== Human IMPDH2 S160del versus wild-type IMPDH2 overexpression in stage 41 Xenopus tropicalis tadpoles (HILIC positive mode) ==

Xenopus tropicalis embryos received equal amounts of mRNA for either wild-type human IMPDH2 or the disease-associated gain-of-function S160del variant at the two-cell stage. Whole tadpoles were analysed at stage 41. Comparing the two injected groups separates the effect of the variant from that of simply adding extra enzyme.

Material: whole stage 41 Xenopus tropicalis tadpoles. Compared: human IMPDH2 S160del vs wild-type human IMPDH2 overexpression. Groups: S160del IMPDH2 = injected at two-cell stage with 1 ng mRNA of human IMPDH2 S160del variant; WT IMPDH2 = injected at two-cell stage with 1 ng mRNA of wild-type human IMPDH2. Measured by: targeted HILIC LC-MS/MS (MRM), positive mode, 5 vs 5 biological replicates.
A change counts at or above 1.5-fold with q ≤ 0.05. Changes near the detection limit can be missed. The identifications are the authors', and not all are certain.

Of 98 compounds compared, 14 were higher and 11 lower in “S160del IMPDH2” than in “WT IMPDH2”.

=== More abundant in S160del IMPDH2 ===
• Guanine	4.8x, 5/5 agree
• XMP	2.6x, 5/5 agree
• Guanosine	2.6x, 5/5 agree
• GMP	2.5x, 5/5 agree
• Ornithine	2.4x, 5/5 agree
• Homoarginine	2.2x, 5/5 agree
• Lysine	2.1x, 5/5 agree
• Dihydrouracil	1.8x, 5/5 agree
• Glutamine	1.8x, 5/5 agree
• Deoxyguanosine	1.8x, 5/5 agree
• Isoleucine or Alloisoleucine	1.7x, 5/5 agree
• Leucine or Norleucine	1.7x, 5/5 agree
• Ethanolamine	1.6x, 5/5 agree
• Valine	1.6x, 5/5 agree

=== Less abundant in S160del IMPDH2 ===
• Selenomethionine	2.5x, 5/5 agree
• Phosphorylcholine	2.4x, 5/5 agree
• Homocitrulline	2x, 5/5 agree
• 2-Aminoisobutyric acid	2x, 5/5 agree
• Deoxycytidine	1.9x, 5/5 agree
• Inosine	1.8x, 5/5 agree
• Carnosine	1.7x, 5/5 agree
• Uridine	1.7x, 5/5 agree
• cAMP	1.7x, 5/5 agree
• Cysteinylglycine	1.6x, 5/5 agree
• DOPA	1.5x, 5/5 agree

Guanine is the largest change, and XMP, guanosine and GMP also rise, all products of the IMPDH-controlled branch of purine synthesis. Inosine is lower, consistent with greater consumption of its precursor IMP.